== Mus musculus Map3k20 Mitogen-activated protein kinase kinase kinase 20 ==

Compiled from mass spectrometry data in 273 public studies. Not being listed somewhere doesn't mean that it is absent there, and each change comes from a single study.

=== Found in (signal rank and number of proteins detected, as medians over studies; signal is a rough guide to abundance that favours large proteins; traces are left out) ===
* mammary tumor cells	rank 480 of 2700 (1 study)
* thoracic aorta	rank 830 of 7900 (1 study)
* soleus muscle	rank 830 of 4200 (7 studies, 480 to 1500)
* rectus femoris muscle	rank 680 of 2700 (1 study)
* extensor digitorum longus muscle	rank 770 of 3400 (2 studies, 760 to 790)
* gastrocnemius muscle	rank 780 of 3100 (6 studies, 690 to 1200)
* iKras PDAC cells	rank 1100 of 5100 (1 study)
* left ventricle	rank 1100 of 4900 (4 studies, 660 to 1900)
* left atrium	rank 1200 of 5300 (2 studies, 780 to 1600)
* small cell lung cancer cells	rank 1300 of 5700 (1 study)
* right atrium	rank 1300 of 5500 (2 studies, 870 to 1700)
* flexor digitorum brevis muscle	rank 720 of 1700 (1 study)
* kidney glomerulus	rank 1600 of 8800 (1 study)
* right ventricle	rank 1300 of 4900 (3 studies, 770 to 1800)
* glomeruli	rank 2000 of 9700 (1 study)
* cardiac outflow tract	rank 1600 of 6200 (1 study)
* B16-F10 cells	rank 1700 of 7400 (1 study)
* lung adenocarcinoma cells	rank 1500 of 5500 (1 study)
* diaphragm	rank 1600 of 6100 (1 study)
* stomach	rank 1800 of 7700 (3 studies, 1700 to 2000)
* skeletal muscle	rank 1300 of 3600 (13 studies, middle half 840 to 1800)
* mIMCD-3 cells	rank 1500 of 5100 (2 studies, 800 to 2200)
* cardiomyocytes	rank 1300 of 3900 (2 studies, 690 to 2000)
* bEnd.3 cells	rank 1600 of 5300 (2 studies, 1400 to 1700)
* quadriceps muscle	rank 1200 of 3100 (3 studies, 980 to 1500)
* C2C12 cells	rank 1700 of 6100 (2 studies, 1500 to 1900)
* podocytes	rank 1600 of 5500 (2 studies, 1100 to 2200)
* primary myoblasts	rank 1700 of 6000 (1 study)
* tenocytes	rank 1700 of 6200 (1 study)
* embryonic fibroblasts	rank 1800 of 6400 (19 studies, middle half 1600 to 2100)
* triceps brachii muscle	rank 1000 of 2000 (1 study)
* heart left ventricle	rank 1500 of 4200 (5 studies, 810 to 1900)
* CLU177 cells	rank 1500 of 4100 (1 study)
* lung fibroblasts	rank 2000 of 7100 (1 study)
* aorta	rank 1500 of 4000 (4 studies, 920 to 1800)
* cortical astrocytes	rank 2000 of 6500 (1 study)
* calvarial osteoblasts	rank 1700 of 4800 (1 study)
* alveolar type 2 cells	rank 1500 of 3700 (1 study)
* cancer-associated fibroblasts	rank 1900 of 5500 (1 study)
* subcutaneous adipose tissue	rank 2000 of 6200 (2 studies, 1400 to 2600)
* N9 microglia	rank 2000 of 6300 (1 study)
* heart	rank 1600 of 4200 (26 studies, middle half 1200 to 1900)
* mesangial cells	rank 1500 of 3500 (1 study)
* C2C12 myotubes	rank 1600 of 3800 (3 studies, 560 to 4200)
* colon (Mus musculus with Citrobacter rodentium)	rank 1800 of 4700 (1 study)
* visceral adipose tissue	rank 2100 of 6300 (2 studies, 1700 to 2500)
* LM3 cells	rank 2100 of 5800 (1 study)
* muscle	rank 1700 of 3500 (2 studies, 1400 to 2000)
* tibialis anterior muscle	rank 1300 of 2000 (3 studies, 830 to 1300)
* muscle stem cells	rank 2200 of 5900 (2 studies, 1300 to 3100)
* mini-oocytes	rank 2300 of 6000 (1 study)
* colon	rank 2200 of 5700 (6 studies, 1700 to 5000)
* lung	rank 2300 of 6000 (14 studies, middle half 2000 to 2500)
* MPC3 cells	rank 1500 of 2500 (1 study)
* pericytes	rank 2100 of 5000 (1 study)
* peritoneal mast cells	rank 2100 of 4700 (1 study)
* large intestine	rank 2700 of 7300 (1 study)
* small intestine	rank 2400 of 6000 (2 studies, 1800 to 3100)
* CT26 cells	rank 1500 of 2100 (1 study)
* MH22a cells	rank 2600 of 6300 (1 study)
* heart infarct border zone	rank 1800 of 2900 (1 study)
* aortic root	rank 1600 of 2400 (1 study)
* colon epithelial cells	rank 2600 of 6200 (2 studies, 2200 to 3000)
* saliva	rank 1700 of 2700 (1 study)
* ovary	rank 2800 of 6900 (2 studies, 2700 to 2900)
* Hoxb8-derived macrophages	rank 2400 of 5100 (2 studies, 2400 to 2500)
* blood progenitor cells	rank 3100 of 8300 (1 study)
* reticulocytes	rank 1700 of 2500 (1 study)
* epididymal white adipose tissue	rank 2700 of 6200 (3 studies, 2400 to 3700)
* paw skin	rank 2900 of 6900 (2 studies, 2700 to 3200)
* skin fibroblasts	rank 2600 of 5400 (1 study)
* immortalized bone marrow-derived macrophages	rank 2600 of 5400 (2 studies, 1900 to 3300)
* KPK cells	rank 2200 of 3700 (1 study)
* glomerulus	rank 2300 of 4200 (1 study)
* AML12 cells	rank 2300 of 4100 (3 studies, 2200 to 2900)
* NIH-3T3 cells	rank 2400 of 4300 (3 studies, 1600 to 3300)
* IMG microglial cells	rank 3200 of 7700 (2 studies, 2700 to 3700)
* gastric epithelial cells	rank 2400 of 4400 (1 study)
* J774A.1 cells	rank 2900 of 5900 (1 study)
* forebrain	rank 3200 of 7600 (1 study)
* brain endothelial cells	rank 3000 of 6400 (2 studies, 2800 to 3200)
* RAW264.7 cells	rank 2700 of 5100 (4 studies, 780 to 3300)
* subcutaneous white adipose tissue	rank 2900 of 6100 (3 studies, 2300 to 3700)
* LLC cells	rank 2800 of 5500 (1 study)
* immortalized macrophages	rank 2700 of 4900 (1 study)
* AML cells	rank 2900 of 5600 (1 study)
* bone marrow monocytes	rank 2500 of 4100 (1 study)
* kidney medullary cells	rank 2500 of 4200 (1 study)
* bone marrow-derived macrophages	rank 3200 of 7100 (4 studies, 3100 to 3400)
* spleen	rank 3500 of 8300 (5 studies, 2800 to 5200)
* brown adipose tissue	rank 2800 of 5300 (6 studies, 1400 to 4100)
* fetal liver HSPCs	rank 2400 of 3800 (1 study)
* bone marrow	rank 3400 of 7600 (2 studies, 3100 to 3800)
* cecum	rank 2600 of 4200 (1 study)
* fibroblasts	rank 3100 of 6400 (2 studies, 2900 to 3400)
* bone marrow neutrophils	rank 2600 of 4200 (1 study)
* gastruloids	rank 2700 of 4400 (1 study)
* BV-2 cells	rank 3200 of 6100 (4 studies, 1500 to 3900)
* E0771 cells	rank 3200 of 6000 (1 study)
* spinal cord stem cell cultures	rank 3000 of 4900 (1 study)
* ML-1 cells	rank 3700 of 7100 (1 study)
* primary neurons	rank 4200 of 9200 (1 study)
* Hepa 1-6 cells	rank 3800 of 7800 (1 study)
* kidney	rank 3600 of 7000 (2 studies, 2700 to 4600)
* MIN6 cells	rank 4000 of 8300 (1 study)
* posterior presomitic mesoderm	rank 3800 of 7400 (1 study)
* preCFU-E bone marrow progenitors	rank 2900 of 4400 (1 study)
* spinal cord macrophages	rank 4100 of 8400 (1 study)
* jejunum	rank 3900 of 7600 (2 studies, 3700 to 4200)
* BMA3.1A7 cells	rank 3400 of 5500 (1 study)
* lung tumor	rank 3400 of 5500 (1 study)
* gonadal adipose tissue	rank 3600 of 6400 (1 study)
* Hoxb8 progenitor cells	rank 3200 of 4800 (1 study)
* B16 cells	rank 3400 of 5600 (1 study)
* colon epithelium (Mus musculus with Citrobacter rodentium)	rank 3700 of 6300 (1 study)
* intestinal organoids	rank 3400 of 5300 (2 studies, 2900 to 3900)
* hematopoietic progenitor cells	rank 3800 of 6600 (1 study)
* B cells	rank 4100 of 7500 (1 study)
* Ba/F3 cells	rank 3600 of 5700 (1 study)
* adipose tissue	rank 3800 of 6500 (1 study)
* peritoneal macrophages	rank 4000 of 6800 (1 study)
* anterior presomitic mesoderm	rank 4200 of 7500 (1 study)
* blood myeloid cells	rank 3800 of 6000 (1 study)
* bone marrow inflammatory monocytes	rank 4000 of 6700 (1 study)
* liver	rank 4300 of 7300 (13 studies, middle half 3600 to 4500)
* intestine	rank 4400 of 7800 (2 studies, 3700 to 5100)
* cortical neurons	rank 4200 of 6900 (1 study)
* somites	rank 4400 of 7500 (1 study)
* embryo head	rank 4400 of 7400 (1 study)
* ileum	rank 4000 of 6100 (1 study)
* distal colon	rank 4000 of 6000 (1 study)
* sciatic nerve	rank 4300 of 6800 (2 studies, 4200 to 4400)
* CD8+ T cells	rank 4700 of 7700 (2 studies, 4600 to 4700)
* Th2 cells	rank 4500 of 7200 (2 studies, 4200 to 4800)
* dorsal root ganglion	rank 5000 of 8800 (2 studies, 5000 to 5100)
* proximal colon	rank 4200 of 5900 (1 study)
* hepatoma cells	rank 5100 of 8600 (1 study)
* intestinal epithelial cells	rank 4700 of 7300 (1 study)
* thymus	rank 5000 of 8000 (1 study)
* embryonic stem cells	rank 4900 of 7200 (3 studies, 3100 to 5500)
* microglia	rank 5300 of 8500 (2 studies, 5000 to 5700)
* gonadal white adipocytes	rank 5300 of 7600 (1 study)

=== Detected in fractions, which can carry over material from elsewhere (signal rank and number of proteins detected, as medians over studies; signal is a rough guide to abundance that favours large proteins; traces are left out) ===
* gastrocnemius muscle, soluble fraction	rank 860 of 4300 (1 study)
* heart, decellularized extracellular matrix	rank 700 of 2600 (1 study)
* C2C12 cells, cytoplasm	rank 1200 of 6900 (1 study)
* lung, nuclear extract	rank 1900 of 7400 (1 study)

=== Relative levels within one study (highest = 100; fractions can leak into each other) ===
* mesangial cells 100, podocytes 41, glomerular endothelial cells 10
* BV-2 cells 100, cultured microglia 21, microglia 6
* stomach 100, heart 89, skeletal muscle 87, lung 77, down to brain 18
* paw skin 100, sciatic nerve 44, dorsal root ganglion 33, dorsal spinal cord 22
* fractions of 4T1 cells: large extracellular vesicles 100, small extracellular vesicles 85, blebbisomes 72, 2800 g pellet 34, down to motile vesicles 18

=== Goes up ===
* anti-CD40 (40 h) vs naive, in B cells purified from lymph nodes of adult C57BL/6 mice: quantified only in CD40 (n=3)
* anti-CD40 + IL-4 (40 h) vs naive, in B cells purified from lymph nodes of adult C57BL/6 mice: quantified only in CD40 + IL-4 (n=3)
* anti-IgM (40 h) vs naive, in B cells purified from lymph nodes of adult C57BL/6 mice: quantified only in IgM (n=3)
* anti-IgM + anti-CD40 (40 h) vs naive, in B cells purified from lymph nodes of adult C57BL/6 mice: quantified only in IgM + CD40 (n=3); this study has 2 more such comparisons
* leukemia with homozygous mutant IL7R vs control pro/pre-B cells, in sorted CD45-intermediate B220-intermediate IgM-negative pro- and pre-B cell precursors from bone marrow of mice: 1.6x (n=3)
* CD3/CD28 activation for 24 h vs non-stimulated, empty vector, in primary CD4+ T cells from mice transduced with an empty vector: 1.9x (n=4)
* CD3/CD28 activation for 48 h vs non-stimulated, empty vector, in primary CD4+ T cells from mice transduced with an empty vector: 1.8x (n=4)
* wild-type C. rodentium-attached cells (6 dpi) vs uninfected, in EpCAM+ colonic epithelial cells sorted from distal colon of C57BL/6 mice: 1.5x (n=3)
* day 3 vs day 0 of reprogramming, CYLD-deficient, in mouse embryonic fibroblasts and early iPSC colonies during reprogramming with Yamanaka factors: 1.6x (n=3)
* 48 h vs 0 h, in mouse embryonic stem cell-derived gastruloids: quantified only in 48 h (n=3)
* 72 h vs 0 h, in mouse embryonic stem cell-derived gastruloids: 1.6x (n=3)
* 96 h vs 0 h, in mouse embryonic stem cell-derived gastruloids: 1.7x (n=3)
* 120 h vs 0 h, in mouse embryonic stem cell-derived gastruloids: 1.7x (n=3)
* high-fat diet-induced obesity vs chow-fed control, in inguinal white adipose tissue of adult male C57BL/6J mice: 1.7x (n=5)
* ethanol vs untreated, in wild-type cells, in mouse kidney medullary (KM) cells: 2.1x (n=3)
* ethanol vs untreated, in Bbs4 knockout cells, in mouse kidney medullary (KM) cells: 1.9x (n=3)
* CCl4 vs olive oil control, in liver of male C57BL/6 mice: 1.3x (n=3)
* advanced NASH (fibrotic) vs normal, in liver of mice: 2x (n=8)
* lorlatinib vs DMSO, in mouse lung tumor-derived cells expressing Eml4-Alk variant 1: 3.8x (n=4)
* osmotic stress (sucrose 450 mosm/L, 24 h) vs control medium, both mock transfected, in mouse embryonic fibroblast (MEF) cells: 2.7x (n=5)
* tirapazamine-resistant subline (kept in 5 µM tirapazamine) vs parental line, in mouse MH22a hepatoma cells: 1.4x (n=3)
* 4F mini-oocytes (day 21) vs in vivo fully grown oocytes, in oocyte-like cells (mini-oocytes) induced in culture from mouse embryonic stem cells vs fully grown oocytes collected from ovaries of mice: 2.7x (n=3)
* postnatal day 5 vs day 2, in oocytes isolated from mouse ovaries: 3.4x (n=6)

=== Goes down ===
* Lactobacillus reuteri lysate vs untreated, day 2 of differentiation, in 3T3-L1 adipocytes differentiated in culture: 1.9x (n=4)
* DSS colitis day 38 vs healthy, in decellularized extracellular matrix of colon from mice: 2.7x (n=5)
* DSS colitis day 80 vs healthy, in decellularized extracellular matrix of colon from mice: 1.5x (n=5)
* 2i + LIF medium vs serum + LIF medium, in 46C mouse embryonic stem cells: 1.5x (n=2)
* COX10 knockout vs wild type, in gastrocnemius muscle of adult male mice: 1.7x (n=3)
* differentiated enterocyte-like state (Wnt inhibition with IWP-2) vs crypt-like state (Wnt stimulation with CHIR99021), in mini-gut organoids grown from mouse Lgr5+ intestinal stem cells in Matrigel: 1.9x (n=3)
* differentiated (Wnt inhibition, IWP-2) vs crypt-like (Wnt stimulation, CHIR99021), in mini-gut organoids grown in Matrigel from mouse Lgr5+ intestinal stem cells: 1.9x (n=3)
* 4 weeks vs 1 week of age, in kidney of C57BL/6J mice: 1.5x (n=10)
* postnatal day 15 vs day 10, in oocytes isolated from mouse ovaries: 3.3x (n=6)
* IFN-γ activation vs resting, in phagosomes isolated from RAW264.7 mouse macrophages: 3.1x (n=3)
* Pkp2 conditional knockout vs control, in right ventricle of mice: 1.3x (n=5)
* p300/CBP double knockout (day 5) vs wild type, in tibialis anterior skeletal muscle of adult mice: 1.4x (n=3)
* zygotene vs leptotene spermatocytes, in sorted male germ cells from mouse testis: 2x (n=3)
* 4 weeks vs 1 week of age, in spleen of C57BL/6J mice: 1.7x (n=10)

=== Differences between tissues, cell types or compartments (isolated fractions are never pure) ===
* MoVes vs small EVs, in extracellular vesicles from mouse 4T1 breast cancer cells: 4.2x lower (n=3)
* MoVes vs large EVs, in extracellular vesicles from mouse 4T1 breast cancer cells: 6.4x lower (n=3)
* isolated brain endothelial cells vs full brain tissue, in Mus musculus: 28x higher (n=4)
* distal vs proximal colon epithelium, in Mus musculus: 1.6x higher (n=4)
* lung vs liver, ZT7, in Mus musculus nuclear extract: 3.9x higher (n=3)
* lung vs liver, ZT10, in Mus musculus nuclear extract: 2.5x higher (n=3)
* mesangial cells vs endothelial cells, in Mus musculus: 11x higher (n=5)
* podocytes vs endothelial cells, in Mus musculus: 4.3x higher (n=5)

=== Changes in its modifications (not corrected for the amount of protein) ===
* S634 phosphorylation (Q9ESL4): insulin stimulation vs no insulin, both untreated, in 3T3-L1 adipocytes differentiated in culture from fibroblasts: 2.3x lower (n=4)
* S634 phosphorylation (Q9ESL4): LY2090314 (100 nM, 20 min) vs DMSO, in mouse 3T3-L1 adipocytes differentiated in culture: quantified only in DMSO control (n=4)
* S634 phosphorylation (Q9ESL4): full-length Fgfr2 overexpression vs GFP, in mouse NMuMG mammary epithelial cells stably expressing the indicated construct: 2.2x lower (n=4)
* S638 phosphorylation (Q9ESL4): HBSS starvation (1 h) vs fed DMEM, in ULK1-re-expressing cells, in ULK1/ULK2 double knockout mouse embryonic fibroblasts: 1.7x higher (n=5)
* S638 phosphorylation (Q9ESL4): 72 h of epiblast-like cell induction vs untreated, in mouse embryonic stem cells (E14TG2a) differentiated towards epiblast-like cells: 2.6x lower (n=4)
* S638 phosphorylation (Q9ESL4): long-acting glucagon analogue vs vehicle, chow diet, in liver of mice: 2x lower (n=4)
* S638 phosphorylation (Q9ESL4): 32 °C vs 37 °C, both in 350 mOsm/l medium, in quiescent primary lung fibroblasts from mice, grown to confluence in culture: 1.6x higher (n=2)
* S645 phosphorylation (Q9ESL4): TNF vs untreated, both insulin-stimulated, in mouse 3T3-L1 adipocytes differentiated in culture: 2.4x lower (n=4)
* S649 phosphorylation (Q9ESL4): insulin stimulation vs no insulin, both untreated, in 3T3-L1 adipocytes differentiated in culture from fibroblasts: 1.9x lower (n=4)
* S649 phosphorylation (Q9ESL4): JAK2 V617F vs wild-type JAK2, both untreated, in mouse Ba/F3 pro-B cells expressing JAK2: 1.5x lower (n=4)
* S649 phosphorylation (Q9ESL4): etoposide (0.5 µM, 4 h) vs untreated, in mouse embryonic stem cells grown in SILAC medium: 2.3x higher (n=2)
* S687 phosphorylation (Q9ESL4): LY2090314 (100 nM, 20 min) vs DMSO, in mouse 3T3-L1 adipocytes differentiated in culture: 3.7x lower (n=4)
* S687 phosphorylation (Q9ESL4): JAK2 V617F vs wild-type JAK2, both untreated, in mouse Ba/F3 pro-B cells expressing JAK2: 1.8x lower (n=4)
* S687 phosphorylation (Q9ESL4): EPO vs untreated, wild-type JAK2, in mouse Ba/F3 pro-B cells expressing JAK2: 2.8x lower (n=4)
* S687 phosphorylation (Q9ESL4): ruxolitinib and EPO vs EPO alone, wild-type JAK2, in mouse Ba/F3 pro-B cells expressing JAK2: 2x higher (n=4)
* S687 phosphorylation (Q9ESL4): HBSS starvation (1 h) vs fed DMEM, in ULK1-re-expressing cells, in ULK1/ULK2 double knockout mouse embryonic fibroblasts: 2.9x higher (n=5)
* S690 phosphorylation (Q9ESL4): JAK2 V617F vs wild-type JAK2, both untreated, in mouse Ba/F3 pro-B cells expressing JAK2: 6x lower (n=4)
* S691 phosphorylation (Q9ESL4): insulin stimulation vs no insulin, both untreated, in 3T3-L1 adipocytes differentiated in culture from fibroblasts: 2.9x lower (n=4)
* S691 phosphorylation (Q9ESL4): TNF vs untreated, both unstimulated, in mouse 3T3-L1 adipocytes differentiated in culture: 2.3x lower (n=4)
* S691 phosphorylation (Q9ESL4): JAK2 V617F vs wild-type JAK2, both untreated, in mouse Ba/F3 pro-B cells expressing JAK2: 1.7x lower (n=4)
* S733 phosphorylation (Q9ESL4): HBSS starvation (1 h) vs fed DMEM, in ULK1-re-expressing cells, in ULK1/ULK2 double knockout mouse embryonic fibroblasts: 2x higher (n=5)